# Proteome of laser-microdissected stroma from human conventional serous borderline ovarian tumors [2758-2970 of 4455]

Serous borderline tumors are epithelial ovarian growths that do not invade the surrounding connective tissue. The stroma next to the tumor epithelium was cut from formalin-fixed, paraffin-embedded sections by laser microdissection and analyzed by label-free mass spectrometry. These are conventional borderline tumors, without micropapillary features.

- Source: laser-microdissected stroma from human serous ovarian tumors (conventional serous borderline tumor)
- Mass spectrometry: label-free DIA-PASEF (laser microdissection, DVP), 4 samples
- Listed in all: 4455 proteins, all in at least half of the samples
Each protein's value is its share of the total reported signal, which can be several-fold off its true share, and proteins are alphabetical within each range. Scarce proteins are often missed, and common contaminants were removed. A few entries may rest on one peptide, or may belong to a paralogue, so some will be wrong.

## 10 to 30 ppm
- AAAS Aladin
- AARSD1 Alanyl-tRNA editing protein Aarsd1
- AASDHPPT L-aminoadipate-semialdehyde dehydrogenase-phosphopantetheinyl transferase
- ABCF3 ATP-binding cassette sub-family F member 3
- ABHD16A Phosphatidylserine lipase ABHD16A
- ACOT13 Acyl-coenzyme A thioesterase 13
- ACSF3 Malonate--CoA ligase ACSF3, mitochondrial
- AGFG1 Arf-GAP domain and FG repeat-containing protein 1
- AGPAT1 1-acyl-sn-glycerol-3-phosphate acyltransferase alpha
- AGTRAP Type-1 angiotensin II receptor-associated protein
- AIMP2 Aminoacyl tRNA synthase complex-interacting multifunctional protein 2
- ALKBH7 Alpha-ketoglutarate-dependent dioxygenase alkB homolog 7, mitochondrial
- AMPD3 AMP deaminase 3
- AQR RNA helicase aquarius
- ARAP1 Arf-GAP with Rho-GAP domain, ANK repeat and PH domain-containing protein 1
- ARID1A AT-rich interactive domain-containing protein 1A
- ATOX1 Copper transport protein ATOX1
- ATP6V1D V-type proton ATPase subunit D
- ATRN Attractin
- BTD Biotinidase
- C19orf53 Leydig cell tumor 10 kDa protein homolog
- C4BPB C4b-binding protein beta chain
- CADM1 Cell adhesion molecule 1
- CC2D1A Coiled-coil and C2 domain-containing protein 1A
- CCNK Cyclin-K
- CDC40 Pre-mRNA-processing factor 17
- CDIPT CDP-diacylglycerol--inositol 3-phosphatidyltransferase
- CDK5RAP3 CDK5 regulatory subunit-associated protein 3
- CEP83 Centrosomal protein of 83 kDa
- CHLSN Protein cholesin
- CKB Creatine kinase B-type
- CLCN5 H(+)/Cl(-) exchange transporter 5
- CMTR1 Cap-specific mRNA (nucleoside-2'-O-)-methyltransferase 1
- COX7B Cytochrome c oxidase subunit 7B, mitochondrial
- CRELD1 Protein disulfide isomerase CRELD1
- CYBC1 Cytochrome b-245 chaperone 1
- CYP51A1 Lanosterol 14-alpha demethylase
- DDX50 ATP-dependent RNA helicase DDX50
- DERPC Decreased expression in renal and prostate cancer protein
- DMD Dystrophin
- DNM1 Dynamin-1
- DRG1 Developmentally-regulated GTP-binding protein 1
- DTNA Dystrobrevin alpha
- DUSP3 Dual specificity protein phosphatase 3
- EIF2B5 Translation initiation factor eIF2B subunit epsilon
- EIF3CL Eukaryotic translation initiation factor 3 subunit C-like protein
- ELP1 Elongator complex protein 1
- EMILIN3 EMILIN-3
- ENSA Alpha-endosulfine
- EPB41L1 Band 4.1-like protein 1
- EPHX2 Bifunctional epoxide hydrolase 2
- ERAP2 Endoplasmic reticulum aminopeptidase 2
- EXOC1 Exocyst complex component 1
- EXOC7 Exocyst complex component 7
- EXOSC6 Exosome complex component MTR3
- FAF1 FAS-associated factor 1
- FAHD2A Oxaloacetate tautomerase FAHD2A, mitochondrial
- FBP1 Fructose-1,6-bisphosphatase 1
- FDX1 Adrenodoxin, mitochondrial
- FECH Ferrochelatase, mitochondrial
- FETUB Fetuin-B
- FILIP1L Filamin A-interacting protein 1-like
- FNTA Protein farnesyltransferase/geranylgeranyltransferase type-1 subunit alpha
- FYTTD1 UAP56-interacting factor
- G3BP2 Ras GTPase-activating protein-binding protein 2
- GALT Galactose-1-phosphate uridylyltransferase
- GBA1 Lysosomal acid glucosylceramidase
- GNG2 Guanine nucleotide-binding protein G(I)/G(S)/G(O) subunit gamma-2
- GOLT1B Vesicle transport protein GOT1B
- GSK3B Glycogen synthase kinase-3 beta
- GTF3C2 General transcription factor 3C polypeptide 2
- HERC4 Probable E3 ubiquitin-protein ligase HERC4
- HLA-DQA1 HLA class II histocompatibility antigen, DQ alpha 1 chain
- HMOX1 Heme oxygenase 1
- HSD17B8 (3R)-3-hydroxyacyl-CoA dehydrogenase
- ICAM1 Intercellular adhesion molecule 1
- ICAM3 Intercellular adhesion molecule 3
- IER3IP1 Immediate early response 3-interacting protein 1
- IGHD Immunoglobulin heavy constant delta
- IGLV5-45 Immunoglobulin lambda variable 5-45
- INSR Insulin receptor
- IRAG1 Inositol 1,4,5-triphosphate receptor associated 1
- JUP Junction plakoglobin
- KCNAB2 Voltage-gated potassium channel subunit beta-2
- KIF1A Kinesin-like protein KIF1A
- KIF2A Kinesin-like protein KIF2A
- KIF5C Kinesin heavy chain isoform 5C
- KLK10 Kallikrein-10
- LAMC2 Laminin subunit gamma-2
- LCP2 Lymphocyte cytosolic protein 2
- LNPEP Leucyl-cystinyl aminopeptidase
- LRRC8A Volume-regulated anion channel subunit LRRC8A
- LRRFIP1 Leucine-rich repeat flightless-interacting protein 1
- LRRK1 Leucine-rich repeat serine/threonine-protein kinase 1
- LYN Tyrosine-protein kinase Lyn
- LZIC Protein LZIC
- MAP2K1 Dual specificity mitogen-activated protein kinase kinase 1
- MAP7D1 MAP7 domain-containing protein 1
- MCM7 DNA replication licensing factor MCM7
- MEST Mesoderm-specific transcript homolog protein
- MFF Mitochondrial fission factor
- MFSD10 Major facilitator superfamily domain-containing protein 10
- MGAT1 Alpha-1,3-mannosyl-glycoprotein 2-beta-N-acetylglucosaminyltransferase
- MIA2 Melanoma inhibitory activity protein 2
- MICAL1 [F-actin]-monooxygenase MICAL1
- MMS19 MMS19 nucleotide excision repair protein homolog
- MOB2 MOB kinase activator 2
- MPG DNA-3-methyladenine glycosylase
- MPI Mannose-6-phosphate isomerase
- MRPL17 Large ribosomal subunit protein bL17m
- MRPL19 Large ribosomal subunit protein bL19m
- MRPL50 Large ribosomal subunit protein mL50
- MRPS28 Small ribosomal subunit protein bS1m
- MSH2 DNA mismatch repair protein Msh2
- MXRA8 Matrix remodeling-associated protein 8
- MYO1F Unconventional myosin-If
- NAAA N-acylethanolamine-hydrolyzing acid amidase
- NADK2 NAD kinase 2, mitochondrial
- NAE1 NEDD8-activating enzyme E1 regulatory subunit
- NCF2 Neutrophil cytosol factor 2
- NDUFA6 NADH dehydrogenase [ubiquinone] 1 alpha subcomplex subunit 6
- NDUFS6 NADH dehydrogenase [ubiquinone] iron-sulfur protein 6, mitochondrial
- NDUFS7 NADH dehydrogenase [ubiquinone] iron-sulfur protein 7, mitochondrial
- NFKB1 Nuclear factor NF-kappa-B p105 subunit
- NOC2L Nucleolar complex protein 2 homolog
- NUDT16 U8 snoRNA-decapping enzyme
- NUP37 Nucleoporin Nup37
- NUP62 Nuclear pore glycoprotein p62
- NXN Nucleoredoxin
- OGFR Opioid growth factor receptor
- PCK2 Phosphoenolpyruvate carboxykinase [GTP], mitochondrial
- PDS5A Sister chromatid cohesion protein PDS5 homolog A
- PECAM1 Platelet endothelial cell adhesion molecule
- PGAM5 Serine/threonine-protein phosphatase PGAM5, mitochondrial
- PHYHD1 Phytanoyl-CoA dioxygenase domain-containing protein 1
- PIGK GPI-anchor transamidase
- PIP4K2B Phosphatidylinositol 5-phosphate 4-kinase type-2 beta
- PLCB3 1-phosphatidylinositol 4,5-bisphosphate phosphodiesterase beta-3
- PNKP Bifunctional polynucleotide phosphatase/kinase
- POLR2A DNA-directed RNA polymerase II subunit RPB1
- PPAT Amidophosphoribosyltransferase
- PPHLN1 Periphilin-1
- PPIH Peptidyl-prolyl cis-trans isomerase H
- PPOX Protoporphyrinogen oxidase
- PPP1R1B Protein phosphatase 1 regulatory subunit 1B
- PPP6R2 Serine/threonine-protein phosphatase 6 regulatory subunit 2
- PQBP1 Polyglutamine-binding protein 1
- PRKG1 cGMP-dependent protein kinase 1
- PRPF31 U4/U6 small nuclear ribonucleoprotein Prp31
- PRRC1 Protein PRRC1
- PTBP2 Polypyrimidine tract-binding protein 2
- PTCD3 Small ribosomal subunit protein mS39
- PTPN1 Tyrosine-protein phosphatase non-receptor type 1
- PUM1 Pumilio homolog 1
- QTRT1 Queuine tRNA-ribosyltransferase catalytic subunit 1
- RAB11FIP5 Rab11 family-interacting protein 5
- RAB32 Ras-related protein Rab-32
- RABAC1 Prenylated Rab acceptor protein 1
- RB1CC1 RB1-inducible coiled-coil protein 1
- RBBP9 Serine hydrolase RBBP9
- RBM12B RNA-binding protein 12B
- RBPMS RNA-binding protein with multiple splicing
- RER1 Protein RER1
- RFTN1 Raftlin
- RGS10 Regulator of G-protein signaling 10
- RING1 E3 ubiquitin-protein ligase RING1
- RPS21 Small ribosomal subunit protein eS21
- SCARB1 Scavenger receptor class B member 1
- SCP2 Sterol carrier protein 2
- SEC23B Protein transport protein Sec23B
- SEC62 Translocation protein SEC62
- SEL1L Protein sel-1 homolog 1
- SELENOP Selenoprotein P
- SERPINB8 Serpin B8
- SLC27A6 Long-chain fatty acid transport protein 6
- SMARCB1 SWI/SNF-related matrix-associated actin-dependent regulator of chromatin subfamily B member 1
- SMARCC1 SWI/SNF complex subunit SMARCC1
- SMIM20 Small integral membrane protein 20
- SRP54 Signal recognition particle subunit SRP54
- STAU1 Double-stranded RNA-binding protein Staufen homolog 1
- STIM1 Stromal interaction molecule 1
- STK10 Serine/threonine-protein kinase 10
- STX16 Syntaxin-16
- STX4 Syntaxin-4
- STXBP1 Syntaxin-binding protein 1
- STXBP3 Syntaxin-binding protein 3
- TAP1 Antigen peptide transporter 1
- TBC1D9B TBC1 domain family member 9B
- TEX10 Testis-expressed protein 10
- TLK2 Serine/threonine-protein kinase tousled-like 2
- TM7SF2 Delta(14)-sterol reductase TM7SF2
- TMED3 Transmembrane emp24 domain-containing protein 3
- TMF1 TATA element modulatory factor
- TNS2 Tensin-2
- TOM1 Target of Myb1 membrane trafficking protein
- TONSL Tonsoku-like protein
- TRAPPC5 Trafficking protein particle complex subunit 5
- TRIP6 Thyroid receptor-interacting protein 6
- TTC1 Tetratricopeptide repeat protein 1
- TUBB3 Tubulin beta-3 chain
- TUBGCP3 Gamma-tubulin complex component 3
- UAP1L1 UDP-N-acetylhexosamine pyrophosphorylase-like protein 1
- VPS25 Vacuolar protein-sorting-associated protein 25
- VPS39 Vam6/Vps39-like protein
- VPS52 Vacuolar protein sorting-associated protein 52 homolog
- WASHC5 WASH complex subunit 5
- WDR13 WD repeat-containing protein 13
- WDR77 Methylosome protein WDR77
- WIPF3 WAS/WASL-interacting protein family member 3
- ZC3H15 Zinc finger CCCH domain-containing protein 15
- ZC3HAV1L Zinc finger CCCH-type antiviral protein 1-like
- ZMPSTE24 CAAX prenyl protease 1 homolog
- ZSWIM8 Zinc finger SWIM domain-containing protein 8